**Polar metabolites and lipids in blood plasma of human intensive care unit patients without septic shock (HILIC, positive mode)**

Plasma was drawn from adults admitted to an intensive care unit for reasons other than septic shock. These patients served as the comparison group in a search for bacterial metabolites in bloodstream infection. Polar compounds and some lipids were extracted with organic solvent and measured by hydrophilic interaction chromatography with positive-mode mass spectrometry.

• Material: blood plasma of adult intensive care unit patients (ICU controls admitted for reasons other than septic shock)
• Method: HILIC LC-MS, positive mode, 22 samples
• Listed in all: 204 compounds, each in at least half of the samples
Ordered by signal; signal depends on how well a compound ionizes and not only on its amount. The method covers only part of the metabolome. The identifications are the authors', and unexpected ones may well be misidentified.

PC 36:2; Phenylalanine; Leucine; Tryptophan; Valine; Isoleucine; ADMA; Tyrosine; SDMA; LPC 16:0; SM with a 22:1 acyl chain; Carnitine; Methylimidazoleacetic acid; CAR 2:0; Creatinine; LPC 18:0; Betaine; LPC 18:2; LPC 18:1; LPC 18:3; SM 34:1;O2; Phenylacetylglutamine; Uric acid; Choline; GABA; LPC 20:4; Proline; Arginine.
PC 34:3; PC O-36:5; 3-Hydroxyhippuric acid; 2-Aminoisobutyric acid; Bilirubin; Taurine; SM with a 18:0 acyl chain; Proline betaine; LPC 20:3; Glutamine; Creatine; PE 38:4; LPC 20:5; Pseudouridine; PE P-38:5; SM with a 18:1 acyl chain; Lysine; PE 36:2; LPC 16:1; PE P-38:6; SM 38:1;O2; PC O-34:3; SM 40:1;O2; SM 34:2;O2; LPE 18:0; Biliverdin; PE 36:4; PE 38:6.
CAR 3:0; PC O-38:6; PE 34:2; Acisoga; PE P-36:5; Histidine; LPE 20:0; SM with a 14:0 acyl chain; Gamma-butyrobetaine; LPE 18:2; PC 32:2; LPE 20:4; PC 30:0; Pantothenic acid; PE P-38:7; LPC 22:6; CAR 4:0; Caffeine; Cer 18:1;O2/24:1; PE P-40:7; LPC 14:0; LPE 22:6; LPE 18:1; LPE 16:0; 3-Methylhistidine; PE P-36:3; N1-Methyl-2-pyridone-5-carboxamide; Trigonelline.
Glycerophosphocholine; N6,N6,N6-Trimethyllysine; PC 34:4; PE 40:6; N1-Acetylspermidine; CAR 18:1; PE P-34:3; CAR 5:0; PC P-38:7; LPC P-16:1; 3-(N-Acetylcystein-S-yl)acetaminophen: found in 16 of 22; Glutamic acid; Ornithine; PE 34:0; Citrulline; LPC 22:5; Cer 18:1;O2/16:0; Inosine; Cystine; Xanthine; Glycodeoxycholic acid or Glycochenodeoxycholic acid; CAR 16:0; Methionine; Cortisol; CAR 10:0; CAR 18:2; Threonine; DMGV.
Alanine; PS P-36:2; Acetaminophen; Nicotinamide; PE P-34:2; Asparagine; Hydroxyproline; N6-Methyllysine; LPE 20:1; CAR 12:1; CAR 6:0; Myristoleic acid; N4-Acetylcytidine; CAR 4:0;OH; N2,N2-Dimethylguanosine; CAR 14:1; NMMA; LPC 20:1; 1,7-Dimethyluric acid: found in 21 of 22; CAR 8:0; Dimethylglycine; S-Methylcysteine S-oxide; Urocanic acid; 1-Methylguanosine; 7-Methylguanine; Pipecolic acid; CAR 12:0; 4-Acetamidobutanoic acid.
CAR 14:2; DG 34:1; N6,N6-Dimethyllysine; N-Methylproline; LPE 18:3; 1-Methyladenosine; Glycocholic acid: found in 20 of 22; Homoarginine; CAR 26:0; 4-Pyridoxic acid; N-Acetylgalactosamine; Hippuric acid; CAR 18:0; CAR 5:0;DC; 2'-Deoxyuridine; 3-Methylxanthine; Serine; Sphingosine; CAR 14:0; DG 34:2; 1-Methylguanine; N6-Acetyllysine; N-Acetylputrescine; 5-Acetylamino-6-amino-3-methyluracil: found in 19 of 22; CAR 5:1; N1,N12-Diacetylspermine; Thiamine; Allantoin.
Kynurenic acid; N-Ethylglycinexylidide: found in 20 of 22; N-Acetylornithine; Glycine; Metronidazole; N-Acetyltryptophan; Guanosine; N-Acetylaspartic acid; Xanthosine; Imidazolepropionic acid; N-Acetylalanine; Adenosine; N-alpha-Acetylarginine; Methionine sulfoxide; CAR DC 3:0;Me; Guanidinoacetic acid; Sphinganine; CAR 7:0; Cytosine; N-Carbamoyl-beta-alanine; Homocitrulline; CAR 9:0; Methyl N-methylanthranilate; Glu-Lys; Aspartic acid; Sulfamethoxazole: found in 21 of 22; N-Lauroylglycine; Hypotaurine.
Cotinine; Xanthopterin; Hydroxycotinine; C-Glycosyltryptophan; 5-Hydroxymethyl-4-methyluracil; Methylguanidine; N-Acetylmethionine: found in 15 of 22; 3-Methoxytyramine.

Amino acids, methylated arginines, carnitines and choline-containing lipids such as PC 36:2 and lysophosphatidylcholines rank near the top. Several drugs and drug metabolites appear lower down, including acetaminophen, sulfamethoxazole, metronidazole, caffeine, cotinine and a lidocaine metabolite, which reflects medication and exposure in critically ill patients. Peak areas depend on how well each compound ionizes, so comparing them across different compounds is only approximate.